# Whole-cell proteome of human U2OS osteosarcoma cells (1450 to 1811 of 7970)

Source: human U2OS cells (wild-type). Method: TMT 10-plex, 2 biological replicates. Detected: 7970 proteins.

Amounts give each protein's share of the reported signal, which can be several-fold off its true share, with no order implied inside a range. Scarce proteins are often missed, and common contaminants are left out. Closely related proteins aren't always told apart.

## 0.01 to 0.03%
ABCB7 (Iron-sulfur clusters transporter ABCB7, mitochondrial); ABCD3 (ATP-binding cassette sub-family D member 3); ABHD10 (Palmitoyl-protein thioesterase ABHD10, mitochondrial); ACBD3 (Golgi resident protein GCP60); ACOT9 (Acyl-coenzyme A thioesterase 9, mitochondrial); ADD1 (Alpha-adducin); ADD3 (Gamma-adducin); AGK (Acylglycerol kinase, mitochondrial); AGL (Glycogen debranching enzyme); AGO2 (Protein argonaute-2); AIMP2 (Aminoacyl tRNA synthase complex-interacting multifunctional protein 2); AIP (AH receptor-interacting protein); AKR1A1 (Aldo-keto reductase family 1 member A1); ALDH6A1 (Methylmalonate-semialdehyde/malonate-semialdehyde dehydrogenase [acylating], mitochondrial); ANXA11 (Annexin A11); ANXA4 (Annexin A4); AP1M1 (AP-1 complex subunit mu-1).
AP2M1 (AP-2 complex subunit mu); ARHGEF1 (Rho guanine nucleotide exchange factor 1); ARID2 (AT-rich interactive domain-containing protein 2); ARID4B (AT-rich interactive domain-containing protein 4B); ARPC1B (Actin-related protein 2/3 complex subunit 1B); ASAH1 (Acid ceramidase); ASCC3 (Activating signal cointegrator 1 complex subunit 3); ASH2L (Set1/Ash2 histone methyltransferase complex subunit ASH2); ATP1B1 (Sodium/potassium-transporting ATPase subunit beta-1); ATP6V0D1 (V-type proton ATPase subunit d 1); ATP6V1C1 (V-type proton ATPase subunit C 1); AXL (Tyrosine-protein kinase receptor UFO); BAG3 (BAG family molecular chaperone regulator 3); BAG6 (Large proline-rich protein BAG6); BANF1 (Barrier-to-autointegration factor); BAZ1B (Tyrosine-protein kinase BAZ1B); BIRC5 (Baculoviral IAP repeat-containing protein 5).
BLVRB (Flavin reductase (NADPH)); BPNT2 (Golgi-resident adenosine 3',5'-bisphosphate 3'-phosphatase); BRD8 (Bromodomain-containing protein 8); BSG (Basigin); BUD31 (Protein BUD31 homolog); BYSL (Bystin); CAMK2G (Calcium/calmodulin-dependent protein kinase type II subunit gamma); CAPZA2 (F-actin-capping protein subunit alpha-2); CBFB (Core-binding factor subunit beta); CCDC6 (Coiled-coil domain-containing protein 6); CCDC86 (Coiled-coil domain-containing protein 86); CD109 (CD109 antigen); CD44 (CD44 antigen); CDC27 (Cell division cycle protein 27 homolog); CDK11B (Cyclin-dependent kinase 11B); CDK2 (Cyclin-dependent kinase 2); CDK5RAP3 (CDK5 regulatory subunit-associated protein 3).
CEMIP2 (Cell surface hyaluronidase CEMIP2); CENPE (Centromere-associated protein E); CEP131 (Centrosomal protein of 131 kDa); CGN (Cingulin); CLTA (Clathrin light chain A); CLTB (Clathrin light chain B); CMTR1 (Cap-specific mRNA (nucleoside-2'-O-)-methyltransferase 1); CNN1 (Calponin-1); CNP (2',3'-cyclic-nucleotide 3'-phosphodiesterase); COIL (Coilin); COPE (Coatomer subunit epsilon); COPG2 (Coatomer subunit gamma-2); COPS2 (COP9 signalosome complex subunit 2); COPS5 (COP9 signalosome complex subunit 5); COX6B1 (Cytochrome c oxidase subunit 6B1); COX7A2 (Cytochrome c oxidase subunit 7A2, mitochondrial); CPD (Carboxypeptidase D).
CSK (Tyrosine-protein kinase CSK); CSNK2A2 (Casein kinase II subunit alpha'); CT45A2/CT45A9/CT45A8/… (Cancer/testis antigen family 45 member A2); CTNNB1 (Catenin beta-1); CUL4B (Cullin-4B); DAG1 (Dystroglycan 1); DDX51 (ATP-dependent RNA helicase DDX51); DDX54 (ATP-dependent RNA helicase DDX54); DHX8 (ATP-dependent RNA helicase DHX8); DIS3L2 (DIS3-like exonuclease 2); DLG1 (Disks large homolog 1); DLGAP5 (Disks large-associated protein 5); DNAJC3 (DnaJ homolog subfamily C member 3); DPM1 (Dolichol-phosphate mannosyltransferase subunit 1); DSG2 (Desmoglein-2); DYNC1LI2 (Cytoplasmic dynein 1 light intermediate chain 2); DYNLL1 (Dynein light chain 1, cytoplasmic).
ECH1 (Delta(3,5)-Delta(2,4)-dienoyl-CoA isomerase, mitochondrial); ECHDC1 (Ethylmalonyl-CoA decarboxylase); ECI2 (Enoyl-CoA delta isomerase 2); EIF1AX/EIF1AY (Eukaryotic translation initiation factor 1A, X-chromosomal); EIF1B (Eukaryotic translation initiation factor 1b); EIF2AK4 (eIF-2-alpha kinase GCN2); EIF2D (Eukaryotic translation initiation factor 2D); EIF3K (Eukaryotic translation initiation factor 3 subunit K); ENO2 (Gamma-enolase); ERAL1 (GTPase Era, mitochondrial); ERCC2 (General transcription and DNA repair factor IIH helicase subunit XPD); EWSR1 (RNA-binding protein EWS); EXOC7 (Exocyst complex component 7); EXOSC7 (Exosome complex component RRP42); EXOSC9 (Exosome complex component RRP45); FAM120A (Constitutive coactivator of PPAR-gamma-like protein 1); FAM98A (Protein FAM98A).
FAT1 (Protocadherin Fat 1); FBN2 (Fibrillin-2); FKBP3 (Peptidyl-prolyl cis-trans isomerase FKBP3); FLOT1 (Flotillin-1); FNDC3A (Fibronectin type-III domain-containing protein 3A); FRG1 (Protein FRG1); GAA (Lysosomal alpha-glucosidase); GATD3 (Glutamine amidotransferase-like class 1 domain-containing protein 3, mitochondrial); GBA1 (Lysosomal acid glucosylceramidase); GFM2 (Ribosome-releasing factor 2, mitochondrial); GGH (Gamma-glutamyl hydrolase); GMFB (Glia maturation factor beta); GNAS (Guanine nucleotide-binding protein G(s) subunit alpha isoforms XLas); GOLGA2 (Golgin subfamily A member 2); GOLIM4 (Golgi integral membrane protein 4); GOLPH3 (Golgi phosphoprotein 3); GOPC (Golgi-associated PDZ and coiled-coil motif-containing protein).
GORASP2 (Golgi reassembly-stacking protein 2); GPATCH4 (G patch domain-containing protein 4); GPATCH8 (G patch domain-containing protein 8); GPT2 (Alanine aminotransferase 2); GSN (Gelsolin); GSR (Glutathione reductase, mitochondrial); GSTK1 (Glutathione S-transferase kappa 1); GTF2F2 (General transcription factor IIF subunit 2); GTF3C2 (General transcription factor 3C polypeptide 2); HEXA (Beta-hexosaminidase subunit alpha); HIBADH (3-hydroxyisobutyrate dehydrogenase, mitochondrial); HIBCH (3-hydroxyisobutyryl-CoA hydrolase, mitochondrial); HINT2 (Adenosine 5'-monophosphoramidase HINT2); HLA-A (HLA class I histocompatibility antigen, A alpha chain); HMGCS1 (Hydroxymethylglutaryl-CoA synthase, cytoplasmic); HMGN5 (High mobility group nucleosome-binding domain-containing protein 5); HNRNPLL (Heterogeneous nuclear ribonucleoprotein L-like).
HSD17B12 (Very-long-chain 3-oxoacyl-CoA reductase); HSPA13 (Heat shock 70 kDa protein 13); HTATIP2 (Protein HTATIP2); ILVBL (2-hydroxyacyl-CoA lyase 2); IMP3 (U3 small nucleolar ribonucleoprotein protein IMP3); INCENP (Inner centromere protein); INTS13 (Integrator complex subunit 13); ITGA3 (Integrin alpha-3); KIDINS220 (Kinase D-interacting substrate of 220 kDa); KIF15 (Kinesin-like protein KIF15); KIF22 (Kinesin-like protein KIF22); KLC2 (Kinesin light chain 2); KRR1 (KRR1 small subunit processome component homolog); L2HGDH (L-2-hydroxyglutarate dehydrogenase, mitochondrial); LAMB1 (Laminin subunit beta-1); LAMP1 (Lysosome-associated membrane glycoprotein 1); LIG3 (DNA ligase 3).
LIMS1 (LIM and senescent cell antigen-like-containing domain protein 1); LMCD1 (LIM and cysteine-rich domains protein 1); LSM4 (U6 snRNA-associated Sm-like protein LSm4); LUC7L2 (Putative RNA-binding protein Luc7-like 2); LUC7L3 (Luc7-like protein 3); MAD1L1 (Mitotic spindle assembly checkpoint protein MAD1); MAGEB2 (Melanoma-associated antigen B2); MAN2B1 (Lysosomal alpha-mannosidase); MAP1A (Microtubule-associated protein 1A); MAP2K2 (Dual specificity mitogen-activated protein kinase kinase 2); MCAM (Cell surface glycoprotein MUC18); MCMBP (Mini-chromosome maintenance complex-binding protein); MED12 (Mediator of RNA polymerase II transcription subunit 12); MED24 (Mediator of RNA polymerase II transcription subunit 24); MEMO1 (Protein MEMO1); MGME1 (Mitochondrial genome maintenance exonuclease 1); MIF (Macrophage migration inhibitory factor).
MINPP1 (Multiple inositol polyphosphate phosphatase 1); MLEC (Malectin); MPST (3-mercaptopyruvate sulfurtransferase); MRC2 (C-type mannose receptor 2); MRE11 (Double-strand break repair protein MRE11); MRPL13 (Large ribosomal subunit protein uL13m); MRPL46 (Large ribosomal subunit protein mL46); MRPL49 (Large ribosomal subunit protein mL49); MRPS30 (Large ribosomal subunit protein mL65); MRPS34 (Small ribosomal subunit protein mS34); MRPS9 (Small ribosomal subunit protein uS9m); MT-CO2 (Cytochrome c oxidase subunit 2); MTDH (Protein LYRIC); MYG1 (MYG1 exonuclease); NAA25 (N-alpha-acetyltransferase 25, NatB auxiliary subunit); NAPG (Gamma-soluble NSF attachment protein); NAXE (NAD(P)H-hydrate epimerase).
NCEH1 (Neutral cholesterol ester hydrolase 1); NCLN (BOS complex subunit NCLN); NCOR2 (Nuclear receptor corepressor 2); NDRG3 (Protein NDRG3); NDUFA4 (Cytochrome c oxidase subunit NDUFA4); NDUFA5 (NADH dehydrogenase [ubiquinone] 1 alpha subcomplex subunit 5); NDUFAB1 (Acyl carrier protein, mitochondrial); NDUFS3 (NADH dehydrogenase [ubiquinone] iron-sulfur protein 3, mitochondrial); NELFB (Negative elongation factor B); NFIC (Nuclear factor 1 C-type); NFKB1 (Nuclear factor NF-kappa-B p105 subunit); NFKB2 (Nuclear factor NF-kappa-B p100 subunit); NHERF1 (Na(+)/H(+) exchange regulatory cofactor NHE-RF1); NIPSNAP1 (Protein NipSnap homolog 1); NLRP2 (NACHT, LRR and PYD domains-containing protein 2); NMD3 (60S ribosomal export protein NMD3); NNMT (Nicotinamide N-methyltransferase).
NOC3L (Nucleolar complex protein 3 homolog); NOC4L (Nucleolar complex protein 4 homolog); NOTCH2 (Neurogenic locus notch homolog protein 2); NSDHL (Sterol-4-alpha-carboxylate 3-dehydrogenase, decarboxylating); NSFL1C (NSFL1 cofactor p47); NT5DC1 (5'-nucleotidase domain-containing protein 1); NUCB1 (Nucleobindin-1); NUP37 (Nucleoporin Nup37); NVL (Nuclear valosin-containing protein-like); ORC3 (Origin recognition complex subunit 3); OXCT1 (Succinyl-CoA:3-ketoacid coenzyme A transferase 1, mitochondrial); PALM2AKAP2 (PALM2-AKAP2 fusion protein); PALS2 (Protein PALS2); PARD3 (Partitioning defective 3 homolog); PBK (Lymphokine-activated killer T-cell-originated protein kinase); PDHX (Pyruvate dehydrogenase protein X component, mitochondrial); PDLIM5 (PDZ and LIM domain protein 5).
PDP1 ([Pyruvate dehydrogenase [acetyl-transferring]]-phosphatase 1, mitochondrial); PDS5B (Sister chromatid cohesion protein PDS5 homolog B); PI4KA (Phosphatidylinositol 4-kinase alpha); PICALM (Phosphatidylinositol-binding clathrin assembly protein); PIK3R4 (Phosphoinositide 3-kinase regulatory subunit 4); PITRM1 (Presequence protease, mitochondrial); PLS1 (Plastin-1); PML (Protein PML); PMPCB (Mitochondrial-processing peptidase subunit beta); PNP (Purine nucleoside phosphorylase); POLD2 (DNA polymerase delta subunit 2); POLDIP2 (Polymerase delta-interacting protein 2); POLDIP3 (Polymerase delta-interacting protein 3); POLR2E (DNA-directed RNA polymerases I, II, and III subunit RPABC1); POLR3A (DNA-directed RNA polymerase III subunit RPC1); POP1 (Ribonucleases P/MRP protein subunit POP1); PPFIBP1 (Liprin-beta-1).
PPP1R10 (Serine/threonine-protein phosphatase 1 regulatory subunit 10); PPP1R13L (RelA-associated inhibitor); PPP1R7 (Protein phosphatase 1 regulatory subunit 7); PPP2CB (Serine/threonine-protein phosphatase 2A catalytic subunit beta isoform); PPP2R5D (Serine/threonine-protein phosphatase 2A 56 kDa regulatory subunit delta isoform); PPP4R2 (Serine/threonine-protein phosphatase 4 regulatory subunit 2); PRPF38A (Pre-mRNA-splicing factor 38A); PSMB2 (Proteasome subunit beta type-2); PSMB4 (Proteasome subunit beta type-4); PSMB5 (Proteasome subunit beta type-5); PSMD14 (26S proteasome non-ATPase regulatory subunit 14); PSMD8 (26S proteasome non-ATPase regulatory subunit 8); PTK7 (Inactive tyrosine-protein kinase 7); PTPRF (Receptor-type tyrosine-protein phosphatase F); PWP1 (Periodic tryptophan protein 1 homolog); QKI (KH domain-containing RNA-binding protein QKI); RAB1B (Ras-related protein Rab-1B).
RACGAP1 (Rac GTPase-activating protein 1); RANBP3 (Ran-binding protein 3); RAVER1 (Ribonucleoprotein PTB-binding 1); RBBP6 (E3 ubiquitin-protein ligase RBBP6); RBBP7 (Histone-binding protein RBBP7); RBM12B (RNA-binding protein 12B); RBM17 (Splicing factor 45); RBM22 (Pre-mRNA-splicing factor RBM22); RBM26 (RNA-binding protein 26); RBM27 (RNA-binding protein 27); RBM4B (RNA-binding protein 4B); RBM6 (RNA-binding protein 6); RBM8A (RNA-binding protein 8A); RCOR1 (REST corepressor 1); RHOG (Rho-related GTP-binding protein RhoG); RIC8A (Chaperone Ric-8A); RNF40 (E3 ubiquitin-protein ligase BRE1B).
RNPS1 (RNA-binding protein with serine-rich domain 1); RPA2 (Replication protein A 32 kDa subunit); RPL13 (Large ribosomal subunit protein eL13); RPL18A (Large ribosomal subunit protein eL20); RPL24 (Large ribosomal subunit protein eL24); RPL7L1 (Ribosomal protein uL30-like); RPRD1B (Regulation of nuclear pre-mRNA domain-containing protein 1B); RPS16 (Small ribosomal subunit protein uS9); RPS21 (Small ribosomal subunit protein eS21); RPS25 (Small ribosomal subunit protein eS25); RSBN1L (Lysine-specific demethylase RSBN1L); RSU1 (Ras suppressor protein 1); RTF1 (RNA polymerase-associated protein RTF1 homolog); SAMHD1 (Deoxynucleoside triphosphate triphosphohydrolase SAMHD1); SARS2 (Serine--tRNA ligase, mitochondrial); SCAF11 (Protein SCAF11); SCAF8 (SR-related and CTD-associated factor 8).
SDF4 (45 kDa calcium-binding protein); SDHB (Succinate dehydrogenase [ubiquinone] iron-sulfur subunit, mitochondrial); SEC22B (Vesicle-trafficking protein SEC22b); SEC23B (Protein transport protein Sec23B); SEC23IP (SEC23-interacting protein); SEC61A1 (Protein transport protein Sec61 subunit alpha isoform 1); SEC63 (Translocation protein SEC63 homolog); SEH1L (Nucleoporin SEH1); SF3B6 (Splicing factor 3B subunit 6); SGPL1 (Sphingosine-1-phosphate lyase 1); SH3BGRL (Adapter SH3BGRL); SHCBP1 (SHC SH2 domain-binding protein 1); SLC12A7 (Solute carrier family 12 member 7); SLC1A5 (Neutral amino acid transporter B(0)); SLC25A10 (Mitochondrial dicarboxylate carrier); SLK (STE20-like serine/threonine-protein kinase); SMARCA1 (SWI/SNF-related matrix-associated actin-dependent regulator of chromatin subfamily A member 1).
SMARCB1 (SWI/SNF-related matrix-associated actin-dependent regulator of chromatin subfamily B member 1); SMPD4 (Sphingomyelin phosphodiesterase 4); SNAP23 (Synaptosomal-associated protein 23); SOAT1 (Sterol O-acyltransferase 1); SOD1 (Superoxide dismutase [Cu-Zn]); SORD (Sorbitol dehydrogenase); SPARC (SPARC); SRPRB (Signal recognition particle receptor subunit beta); SRSF5 (Serine/arginine-rich splicing factor 5); SRSF7 (Serine/arginine-rich splicing factor 7); STAM (Signal transducing adapter molecule 1); STK24 (Serine/threonine-protein kinase 24); SUCLG1 (Succinate--CoA ligase [ADP/GDP-forming] subunit alpha, mitochondrial); SUGP1 (SURP and G-patch domain-containing protein 1); SYNPO (Synaptopodin); TBC1D4 (TBC1 domain family member 4); TBK1 (Serine/threonine-protein kinase TBK1).
TCEA1 (Transcription elongation factor A protein 1); TENM3 (Teneurin-3); TFG (Protein TFG); TMED9 (Transmembrane emp24 domain-containing protein 9); TMSB10 (Thymosin beta-10); TNS3 (Tensin-3); TPM4 (Tropomyosin alpha-4 chain); TSG101 (Tumor susceptibility gene 101 protein); TSNAX (Translin-associated protein X); TUBA1A (Tubulin alpha-1A chain); TUBB8 (Tubulin beta-8 chain); TYMS (Thymidylate synthase); UBAP2 (Ubiquitin-associated protein 2); UBE2N (Ubiquitin-conjugating enzyme E2 N); UFD1 (Ubiquitin recognition factor in ER-associated degradation protein 1); UPF2 (Regulator of nonsense transcripts 2); USP10 (Ubiquitin carboxyl-terminal hydrolase 10).
USP34 (Ubiquitin carboxyl-terminal hydrolase 34); USP47 (Ubiquitin carboxyl-terminal hydrolase 47); VAPB (Vesicle-associated membrane protein-associated protein B/C); VASP (Vasodilator-stimulated phosphoprotein); VPS26A (Vacuolar protein sorting-associated protein 26A); VRK2 (Serine/threonine-protein kinase VRK2); VTA1 (Vacuolar protein sorting-associated protein VTA1 homolog); VWA8 (von Willebrand factor A domain-containing protein 8); WDR33 (pre-mRNA 3' end processing protein WDR33); WDR48 (WD repeat-containing protein 48); WDR5 (WD repeat-containing protein 5); WDR74 (WD repeat-containing protein 74); WDR82 (WD repeat-containing protein 82); WTAP (Pre-mRNA-splicing regulator WTAP); XPNPEP1 (Xaa-Pro aminopeptidase 1); XPOT (Exportin-T); ZC3H4 (Zinc finger CCCH domain-containing protein 4).
ZMYM4 (Zinc finger MYM-type protein 4); ZNF281 (Zinc finger protein 281); ZNF326 (DBIRD complex subunit ZNF326); ZNF622 (Cytoplasmic 60S subunit biogenesis factor ZNF622); ZPR1 (Zinc finger protein ZPR1).